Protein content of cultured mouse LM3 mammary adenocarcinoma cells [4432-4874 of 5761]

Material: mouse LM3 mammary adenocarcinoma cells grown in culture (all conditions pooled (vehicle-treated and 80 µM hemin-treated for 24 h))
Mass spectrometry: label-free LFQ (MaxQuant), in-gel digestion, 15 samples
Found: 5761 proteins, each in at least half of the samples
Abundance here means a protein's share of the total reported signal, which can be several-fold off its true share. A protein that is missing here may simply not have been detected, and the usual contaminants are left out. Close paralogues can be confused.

Telo2	5.3 ppm
Atg9b	5.3 ppm, found in 9 of 15
Nudt12	5.3 ppm
Pik3cb	5.3 ppm
Cmtm7	5.2 ppm, found in 14 of 15
Tdg	5.2 ppm
Txnl4a	5.2 ppm
Orc2	5.2 ppm, found in 14 of 15
Slc25a15	5.2 ppm
Gadd45gip1	5.2 ppm, found in 14 of 15
Gpx8	5.2 ppm, found in 12 of 15
Nbeal2	5.2 ppm
Qsox1	5.2 ppm, found in 13 of 15
Ctu1	5.2 ppm
Taf6	5.2 ppm
Trub2	5.2 ppm, found in 14 of 15
Commd10	5.2 ppm
Ube2r2	5.2 ppm, found in 14 of 15
Ngrn	5.2 ppm, found in 14 of 15
Rnf123	5.2 ppm, found in 14 of 15
Endog	5.2 ppm
Psen1/Psen2	5.2 ppm, found in 14 of 15
Vipas39	5.2 ppm
Thg1l	5.2 ppm
Oxsm	5.1 ppm, found in 14 of 15
Coq4	5.1 ppm, found in 14 of 15
Sp3	5.1 ppm, found in 12 of 15
Gemin6	5.1 ppm, found in 13 of 15
Ppp2r2d	5.1 ppm, found in 13 of 15
Foxo3	5.1 ppm
Polr3c	5.1 ppm
Qsox2	5.1 ppm
Timmdc1	5.1 ppm
Rabggtb	5.1 ppm
Brat1	5.1 ppm
Sos1	5.1 ppm
Slc25a40	5.1 ppm
Timeless	5.1 ppm
Phf2	5 ppm
Nme6	5 ppm
Gins3	5 ppm
Pex13	5 ppm, found in 12 of 15
Ppig	5 ppm, found in 14 of 15
Micu2	5 ppm, found in 12 of 15
Mrps18a	5 ppm, found in 13 of 15
Os9	5 ppm, found in 14 of 15
Fam76b	5 ppm
Casc3	5 ppm, found in 13 of 15
Actr5	5 ppm
Gbp3	5 ppm, found in 12 of 15
Sphk1	5 ppm, found in 14 of 15
Cep170b	5 ppm, found in 14 of 15
Tatdn1	4.9 ppm
Scyl3	4.9 ppm
Rin3	4.9 ppm
Rsl24d1	4.9 ppm, found in 13 of 15
Dhrs13	4.9 ppm
Senp7	4.9 ppm
Rhot2	4.9 ppm
Tmem201	4.9 ppm
Procr	4.9 ppm
Me3	4.9 ppm
Eef1akmt2	4.9 ppm
Kifbp	4.9 ppm
Tmem63a	4.9 ppm, found in 13 of 15
Smcr8	4.9 ppm, found in 14 of 15
Slc9a1	4.9 ppm
Sgpp1	4.9 ppm
Uhrf1	4.9 ppm, found in 13 of 15
Orc1	4.9 ppm
Gabarap/Gabarapl1	4.9 ppm, found in 11 of 15
Map2k7	4.9 ppm, found in 12 of 15
Tlr3	4.9 ppm
B3glct	4.9 ppm, found in 13 of 15
Med16	4.9 ppm
Mtmr9	4.9 ppm, found in 14 of 15
Pgam2	4.8 ppm
Dctn5	4.8 ppm
Gpn3	4.8 ppm
Bet1	4.8 ppm, found in 13 of 15
Akt2	4.8 ppm
Ecd	4.8 ppm
Rbck1	4.8 ppm, found in 14 of 15
Uxs1	4.8 ppm
Sipa1l1	4.8 ppm
Vav2	4.8 ppm, found in 14 of 15
Elp5	4.8 ppm, found in 14 of 15
Kif2c	4.8 ppm, found in 13 of 15
Vim	4.8 ppm
Usp6nl	4.8 ppm
Atp7a	4.8 ppm, found in 14 of 15
Hltf	4.8 ppm, found in 14 of 15
Smg7	4.8 ppm, found in 14 of 15
Naa11	4.8 ppm, found in 13 of 15
Ncapd3	4.8 ppm
Nt5e	4.8 ppm
Gmeb2	4.8 ppm, found in 14 of 15
Polr2i	4.7 ppm, found in 14 of 15
Yeats4	4.7 ppm
Wdfy1	4.7 ppm
Ccdc167	4.7 ppm, found in 12 of 15
Notch1	4.7 ppm, found in 13 of 15
Zmym2	4.7 ppm
Vps37a	4.7 ppm
Prorp	4.7 ppm
Sdhaf2	4.7 ppm
Dnajc17	4.7 ppm
Phc2	4.7 ppm
Tjp3	4.7 ppm
Tln2	4.7 ppm
Atg4b	4.7 ppm, found in 14 of 15
Bola3	4.7 ppm, found in 14 of 15
Spg21	4.7 ppm
Dmxl1	4.7 ppm
Pptc7	4.7 ppm
Terf2ip	4.7 ppm
Eri1	4.7 ppm, found in 13 of 15
Ap4m1	4.6 ppm, found in 14 of 15
Bcr	4.6 ppm
Commd4	4.6 ppm
Foxp2	4.6 ppm, found in 13 of 15
Ccdc134	4.6 ppm
Nrm	4.6 ppm
Aurkb	4.6 ppm
Thtpa	4.6 ppm
Wipi1	4.6 ppm, found in 14 of 15
Med25	4.6 ppm
Nanp	4.6 ppm
Adam10	4.6 ppm
Odr4	4.6 ppm, found in 13 of 15
2200002D01Rik	4.6 ppm
Yipf6	4.6 ppm
Cept1	4.6 ppm
Tomm6	4.6 ppm, found in 14 of 15
Wac	4.6 ppm
Smad4	4.6 ppm, found in 14 of 15
Tarbp2	4.6 ppm, found in 14 of 15
Tmem237	4.6 ppm, found in 13 of 15
Ptgr1	4.6 ppm, found in 12 of 15
Nr2f6	4.6 ppm, found in 14 of 15
Tmem231	4.6 ppm
Dcxr	4.6 ppm
Golga7	4.5 ppm, found in 14 of 15
Tfb2m	4.5 ppm, found in 13 of 15
Shprh	4.5 ppm, found in 13 of 15
Tsen54	4.5 ppm
Srsf4	4.5 ppm
Als2cl	4.5 ppm
Abhd17b	4.5 ppm
Vps26c	4.5 ppm
Tnfaip2	4.5 ppm, found in 14 of 15
Drap1	4.5 ppm
C1d	4.5 ppm, found in 14 of 15
Alkbh8	4.5 ppm
Rbm12b2/Rbm12b1	4.5 ppm
Rlig1	4.5 ppm, found in 13 of 15
Otub2	4.5 ppm
Eif4ebp1	4.5 ppm, found in 13 of 15
Gca	4.5 ppm, found in 12 of 15
Trip4	4.5 ppm
Pdf	4.5 ppm
Wdr81	4.5 ppm
Acp2	4.5 ppm
Higd1a	4.5 ppm
Nbeal1	4.4 ppm, found in 10 of 15
Snx7	4.4 ppm, found in 11 of 15
Lama3	4.4 ppm, found in 14 of 15
Yy1/Yy2/Zfp42	4.4 ppm
Ring1	4.4 ppm, found in 14 of 15
Sp1	4.4 ppm, found in 13 of 15
Steap3	4.4 ppm, found in 11 of 15
Usp30	4.4 ppm, found in 12 of 15
Prl2c2/Prl2c3	4.4 ppm
Fntb	4.4 ppm, found in 13 of 15
Pts	4.4 ppm
S100a13	4.4 ppm, found in 13 of 15
Ube2q2	4.4 ppm, found in 14 of 15
Tmed1	4.4 ppm, found in 14 of 15
Mrgbp	4.4 ppm
Rabgap1l	4.4 ppm
Itga2	4.4 ppm
Q9D937, Uncharacterized protein C11orf98 homolog	4.4 ppm
Urah	4.4 ppm, found in 14 of 15
Tor3a	4.4 ppm, found in 14 of 15
Iqsec1	4.4 ppm
Tcf25	4.4 ppm, found in 12 of 15
Tjap1	4.4 ppm, found in 14 of 15
Smg5	4.4 ppm
Tbcc	4.4 ppm, found in 14 of 15
Kyat1	4.4 ppm
Tmem245	4.4 ppm
Sik3	4.4 ppm, found in 14 of 15
Zfyve16	4.4 ppm, found in 11 of 15
Slc39a11	4.4 ppm, found in 14 of 15
Srd5a3	4.4 ppm
Wdr89	4.3 ppm, found in 13 of 15
Mlst8	4.3 ppm, found in 14 of 15
Otulin	4.3 ppm
Meaf6	4.3 ppm, found in 11 of 15
Cfap418	4.3 ppm, found in 14 of 15
Ccdc127	4.3 ppm
Brd7	4.3 ppm, found in 13 of 15
Cav2	4.3 ppm
Mgme1	4.3 ppm
Psmb8	4.3 ppm, found in 14 of 15
Rnaseh2a	4.3 ppm
Ap4e1	4.3 ppm
Miga1	4.3 ppm
Psmb10	4.3 ppm, found in 14 of 15
Bcl9l	4.3 ppm
F8a1	4.3 ppm
Tax1bp1	4.3 ppm, found in 13 of 15
Entpd5	4.3 ppm
Rabl6	4.3 ppm
Med19	4.3 ppm, found in 14 of 15
Mterf2	4.3 ppm
Nfatc2	4.3 ppm, found in 14 of 15
Mindy3	4.2 ppm, found in 14 of 15
Gabpb2	4.2 ppm, found in 14 of 15
Clk3	4.2 ppm
Daam1	4.2 ppm, found in 14 of 15
Rapgef6	4.2 ppm, found in 12 of 15
Kin	4.2 ppm, found in 13 of 15
Cnksr1	4.2 ppm
Trappc5	4.2 ppm
Pinx1	4.2 ppm
Klhl42	4.2 ppm
Fzd7	4.2 ppm, found in 14 of 15
Znf330	4.2 ppm, found in 14 of 15
Lrrc20	4.2 ppm
Unc119	4.2 ppm, found in 13 of 15
Znf593	4.2 ppm, found in 13 of 15
Bloc1s3	4.2 ppm
Ercc4	4.2 ppm
5730455P16Rik	4.2 ppm
Gab1	4.2 ppm, found in 13 of 15
Smarcd3	4.2 ppm
Ubap1	4.1 ppm
Fgfbp1	4.1 ppm, found in 12 of 15
Dgke	4.1 ppm
Aurka	4.1 ppm
Gstk1	4.1 ppm
Rtn4ip1	4.1 ppm
Ints2	4.1 ppm
Kdsr	4.1 ppm, found in 14 of 15
Xpc	4.1 ppm
Tomm7	4.1 ppm
Daglb	4.1 ppm
Pafah2	4.1 ppm
Mpzl2	4.1 ppm
Amfr	4.1 ppm
Slc30a7	4.1 ppm
Inpp5b	4.1 ppm
Cdyl	4.1 ppm
Timm22	4.1 ppm, found in 14 of 15
Q5EBG8, Uncharacterized protein C1orf50 homolog	4.1 ppm
Tmem70	4.1 ppm, found in 11 of 15
Siae	4.1 ppm
Pygo2	4.1 ppm, found in 13 of 15
Commd1	4.1 ppm
Isca2	4.1 ppm, found in 14 of 15
Cdkn2b	4.1 ppm
Retsat	4.1 ppm
Tmem41a	4 ppm
Tmem126b	4 ppm
Bend3	4 ppm
Lrrc58	4 ppm
Ing4	4 ppm
Arl6ip1	4 ppm, found in 14 of 15
Itprid2	4 ppm, found in 10 of 15
Mapre2	4 ppm, found in 14 of 15
Nfyb	4 ppm
Gabarapl2	4 ppm
Riok2	4 ppm, found in 14 of 15
Smg8	4 ppm
Dip2b	4 ppm, found in 14 of 15
Clptm1l	4 ppm
Wdr7	4 ppm, found in 12 of 15
Pigg	4 ppm
Arrb2	4 ppm, found in 12 of 15
Daxx	4 ppm, found in 12 of 15
Rab8b	3.9 ppm, found in 9 of 15
Znf281	3.9 ppm, found in 14 of 15
Tsku	3.9 ppm
Crtc2	3.9 ppm, found in 14 of 15
Pgap1	3.9 ppm
Fam118b	3.9 ppm, found in 14 of 15
Taf5l	3.9 ppm
Wdr35	3.9 ppm
Stap2	3.9 ppm, found in 14 of 15
Pop4	3.9 ppm
Rsrc1	3.9 ppm
Dnajc1	3.9 ppm
Hps6	3.9 ppm
Polr1h	3.9 ppm, found in 14 of 15
Q80X32, UPF0461 protein C5orf24 homolog	3.9 ppm, found in 13 of 15
Tep1	3.9 ppm
Zscan26	3.9 ppm, found in 13 of 15
Metap1d	3.9 ppm, found in 13 of 15
Tulp3	3.9 ppm
Ahcyl2	3.9 ppm, found in 14 of 15
Romo1	3.9 ppm, found in 11 of 15
Gle1	3.9 ppm
Agpat5	3.9 ppm, found in 11 of 15
Gpn1	3.8 ppm
Antkmt	3.8 ppm
Spag5	3.8 ppm, found in 13 of 15
Dcaf5	3.8 ppm, found in 14 of 15
Chmp7	3.8 ppm
Coprs	3.8 ppm
Scoc	3.8 ppm, found in 14 of 15
Fam210b	3.8 ppm
Tyw5	3.8 ppm, found in 13 of 15
Agl	3.8 ppm, found in 11 of 15
Rmnd5a	3.8 ppm
Rsbn1l	3.8 ppm, found in 13 of 15
Klhl11	3.8 ppm
Plaur	3.8 ppm, found in 13 of 15
Rnf113a2	3.8 ppm, found in 13 of 15
Amacr	3.8 ppm, found in 14 of 15
Phf23	3.8 ppm, found in 14 of 15
Tbc1d10b	3.8 ppm
Nek9	3.8 ppm
Plekha1	3.8 ppm, found in 14 of 15
Nat9	3.8 ppm, found in 12 of 15
Ttc13	3.8 ppm, found in 13 of 15
Pias4	3.8 ppm
Tsc2	3.8 ppm, found in 14 of 15
Mitd1	3.8 ppm, found in 14 of 15
Stx3	3.8 ppm
Wdr45	3.7 ppm, found in 13 of 15
Commd8	3.7 ppm, found in 14 of 15
Tbc1d4	3.7 ppm
Ppp1r13b	3.7 ppm
Unc5b	3.7 ppm, found in 13 of 15
Tha1	3.7 ppm, found in 14 of 15
Adar	3.7 ppm, found in 14 of 15
Tonsl	3.7 ppm, found in 12 of 15
Ubr1	3.7 ppm, found in 14 of 15
Rufy1	3.7 ppm, found in 14 of 15
Ier3ip1	3.7 ppm, found in 13 of 15
Smg6	3.7 ppm
Bsdc1	3.7 ppm, found in 14 of 15
Jmjd1c	3.7 ppm, found in 13 of 15
B4galt3	3.7 ppm, found in 12 of 15
Mapkap1	3.7 ppm, found in 12 of 15
Gipc2	3.7 ppm
Smim20	3.7 ppm
Dok1	3.7 ppm
Ralgapa1	3.7 ppm, found in 12 of 15
Clu	3.7 ppm, found in 13 of 15
Dgkz	3.7 ppm, found in 13 of 15
Cgas	3.6 ppm
Ctdnep1	3.6 ppm
Brd1	3.6 ppm, found in 12 of 15
Plcb4	3.6 ppm, found in 14 of 15
Mif4gd	3.6 ppm, found in 14 of 15
Habp4	3.6 ppm, found in 14 of 15
Tsc1	3.6 ppm
Ugt1a6	3.6 ppm
Cers5	3.6 ppm
Scaf1	3.6 ppm, found in 9 of 15
Nmnat3	3.6 ppm, found in 14 of 15
Zdhhc13	3.6 ppm
Gskip	3.6 ppm
Gbp9	3.6 ppm, found in 13 of 15
Wwox	3.6 ppm
Myo5b	3.6 ppm, found in 14 of 15
Piezo1	3.6 ppm, found in 14 of 15
Lrrc41	3.6 ppm
Plk1	3.6 ppm, found in 12 of 15
Tpmt	3.6 ppm
Hmces	3.6 ppm, found in 13 of 15
Prxl2b	3.6 ppm
Elmo1	3.6 ppm
Coil	3.5 ppm
Cdk17	3.5 ppm
Cyp4f16	3.5 ppm
Dock5	3.5 ppm
Samd4a	3.5 ppm, found in 14 of 15
Lactb	3.5 ppm
Uhrf2	3.5 ppm
Gch1	3.5 ppm, found in 13 of 15
Retreg2	3.5 ppm, found in 14 of 15
Smc6	3.5 ppm, found in 14 of 15
Thnsl1	3.5 ppm
Arl15	3.5 ppm
Nudt13	3.5 ppm
Dnaaf3	3.5 ppm
Rbbp9	3.5 ppm, found in 14 of 15
Stxbp1	3.5 ppm, found in 12 of 15
Dvl1	3.5 ppm
Tsc22d4	3.5 ppm, found in 14 of 15
Syf2	3.5 ppm, found in 13 of 15
Ubr3	3.5 ppm
Slc7a6os	3.5 ppm, found in 14 of 15
Klhl9/Klhl13	3.5 ppm
Zmat2	3.5 ppm, found in 11 of 15
Pxk	3.5 ppm
Cpt1a	3.5 ppm, found in 11 of 15
Akap13	3.5 ppm, found in 14 of 15
Sh2b1	3.5 ppm, found in 13 of 15
Bap1	3.5 ppm
Maged2	3.5 ppm, found in 13 of 15
Man2a2	3.5 ppm
Tasor	3.5 ppm, found in 13 of 15
Dmac2l	3.5 ppm
Ormdl1	3.5 ppm, found in 14 of 15
Dlgap5	3.5 ppm, found in 13 of 15
Smdt1	3.4 ppm
Ankmy2	3.4 ppm, found in 14 of 15
Nxt1	3.4 ppm
Rdh14	3.4 ppm
Rhbdf1	3.4 ppm, found in 13 of 15
2310022A10Rik	3.4 ppm, found in 13 of 15
Yeats2	3.4 ppm
Sestd1	3.4 ppm, found in 14 of 15
Wbp4	3.4 ppm
Ints8	3.4 ppm, found in 14 of 15
Mettl3	3.4 ppm, found in 11 of 15
Septin5	3.4 ppm, found in 14 of 15
Cnot8	3.4 ppm, found in 11 of 15
Cox7a2l	3.4 ppm
Dph1	3.3 ppm
Chid1	3.3 ppm, found in 14 of 15
Gtpbp8	3.3 ppm
Pol	3.3 ppm, found in 11 of 15
Taf4	3.3 ppm
Lrch4	3.3 ppm
Fam98c	3.3 ppm, found in 14 of 15
Gne	3.3 ppm, found in 13 of 15
Trmt44	3.3 ppm
Tab2	3.3 ppm
Cnot6l	3.3 ppm, found in 14 of 15
Cemip2	3.3 ppm, found in 12 of 15
Zfyve1	3.3 ppm, found in 11 of 15
Kidins220	3.3 ppm
Tead3	3.3 ppm, found in 14 of 15
Hs2st1	3.3 ppm, found in 13 of 15
Rab11a	3.3 ppm
Fuom	3.3 ppm
Ndufa11	3.3 ppm
Ric8b	3.2 ppm, found in 14 of 15